# ADO1, Adenosine kinase, Saccharomyces cerevisiae [P47143]

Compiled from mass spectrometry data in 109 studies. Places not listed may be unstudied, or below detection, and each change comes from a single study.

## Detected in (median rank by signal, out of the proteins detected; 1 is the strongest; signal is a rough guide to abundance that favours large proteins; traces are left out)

- colonies	rank 160 of 2500 (1 study)
- cultured cells	rank 180 of 2800 (96 studies, middle half 130 to 280)
- meiotic cells	rank 320 of 2600 (1 study)
- yeast bread (Triticum aestivum with Saccharomyces cerevisiae)	rank 610 of 1400 (1 study)

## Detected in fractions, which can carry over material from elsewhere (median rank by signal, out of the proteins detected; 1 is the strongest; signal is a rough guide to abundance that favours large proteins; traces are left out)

- cultured cells, cytosol	rank 100 of 2600 (1 study)
- cultured cells, soluble fraction	rank 160 of 2200 (4 studies, 48 to 210)
- cultured cells, 12,000 g pellet	rank 210 of 3600 (1 study)
- cultured cells, monosome fraction F1	rank 110 of 1000 (1 study)
- cultured cells, 24,000 g pellet	rank 230 of 3400 (1 study)
- cultured cells, polysome fraction F2 (disomes)	rank 120 of 920 (1 study)
- cultured cells, 6,000 g pellet	rank 260 of 4000 (1 study)
- cultured cells, 3,000 g pellet	rank 270 of 3900 (1 study)
- cultured cells, 1,000 g pellet	rank 280 of 3900 (1 study)
- cultured cells, polysome fraction F3	rank 150 of 840 (1 study)
- cultured cells, polysome fraction F4	rank 160 of 810 (1 study)
- cultured cells, heavy polysome fraction F5	rank 160 of 680 (1 study)
- cultured cells, vacuoles	rank 310 of 1600 (4 studies, 200 to 600)
- cultured cells, 78,000 g pellet	rank 530 of 2800 (1 study)
- cultured cells, mitochondria	rank 610 of 3300 (2 studies, 440 to 790)
- cultured cells, insoluble fraction	rank 660 of 3000 (2 studies, 530 to 790)

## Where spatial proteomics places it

- cytosol	yeast cells

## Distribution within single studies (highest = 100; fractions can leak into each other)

- fractions of cultured cells: whole 100, crude membranes 12, carbonate-washed membranes 9, ER membranes, Rtn1 immunoisolation 5
- fractions of cultured cells: cytosol 100, 3,000 g pellet 28, 1,000 g pellet 25, 6,000 g pellet 22, down to 78,000 g pellet 6

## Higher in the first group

- whi2 deletion vs wild type — Saccharomyces cerevisiae P1 strain colonies grown 4 days on GMA medium — 1.6× (n=3)
- psr1 psr2 double deletion vs wild type — Saccharomyces cerevisiae P1 strain colonies grown 4 days on GMA medium — 1.8× (n=3)
- Zeocin vs untreated, in wild-type cells — chromatin fraction of alpha-factor G1-arrested Saccharomyces cerevisiae cells — 1.5× (n=3)
- PAN3 deletion vs wild type — Saccharomyces cerevisiae cells — 1.5× (n=4)
- desiccated and rehydrated soluble fraction vs total lysate — clarified lysate of Saccharomyces cerevisiae BY4742 cells from log-phase culture — 2.6× (n=3)
- prior heat shock vs no heat shock, 1 h glucose starvation — haploid Saccharomyces cerevisiae cells grown in SCD medium — 1.5× (n=4)
- 37 °C vs 23 °C in wild type — mitochondria isolated from Saccharomyces cerevisiae YPH499 cells — 1.9× (n=4)

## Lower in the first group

- tunicamycin (4 h) vs untreated — wild-type Saccharomyces cerevisiae cells grown in SCD medium — 2× (n=4)
- tunicamycin (4 h) vs untreated, in rpn4 deletion cells — wild-type Saccharomyces cerevisiae cells grown in SCD medium — 1.6× (n=4)
- 37 °C for 30 min then recovery at 25 °C vs 25 °C — soluble fraction of Saccharomyces cerevisiae cultures — 1.5× (n=3)
- nitrogen limitation (C/N 30) vs carbon limitation — Saccharomyces cerevisiae chemostat cultures at dilution rate 0.2 per hour — 1.7× (n=2)
- nitrogen limitation (C/N 50) vs carbon limitation — Saccharomyces cerevisiae chemostat cultures at dilution rate 0.2 per hour — 1.8× (n=2)
- nitrogen limitation (C/N 115) vs carbon limitation — Saccharomyces cerevisiae chemostat cultures at dilution rate 0.2 per hour — 2.4× (n=2)
- 0.45 mM H2O2 (15 min) vs untreated, monosome fraction — sucrose gradient fractions of formaldehyde-crosslinked cytoplasmic extracts from Saccharomyces cerevisiae BY4741 cells — 2.1× (n=4)
- 2 ug/ml tunicamycin (3 h) vs untreated — whole-cell homogenate of Saccharomyces cerevisiae (strain SSY122) cells grown in SCD medium — 1.7× (n=3)
- ethanol vs glucose as carbon source, wild type — Saccharomyces cerevisiae cells — 2.8× (n=4)

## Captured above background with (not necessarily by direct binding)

- HA-PUB1 mutant N pull-down vs background control pull-down — anti-HA pull-downs from Saccharomyces cerevisiae cell lysates — quantified only in PUB1 mutant N (n=5)
- GFP-Atg11 pull-down vs GFP alone — anti-GFP pull-downs from phosphate-starved Saccharomyces cerevisiae cells — 3.8× (n=4)

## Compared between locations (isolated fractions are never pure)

- pellet vs supernatant fraction, unstressed — high-speed sedimentation fractions of cross-linked lysate of Saccharomyces cerevisiae cells expressing Myc-tagged Tpk3 — 20× lower (n=3)
- Elo3-isolated ER membranes vs whole cell lysate — Saccharomyces cerevisiae cells expressing Elo3 bait grown in SCD complete medium — 21× lower (n=3)
- Rtn1-isolated ER membranes vs whole cell lysate — Saccharomyces cerevisiae cells expressing Rtn1 bait grown in SCD complete medium — 20× lower (n=3)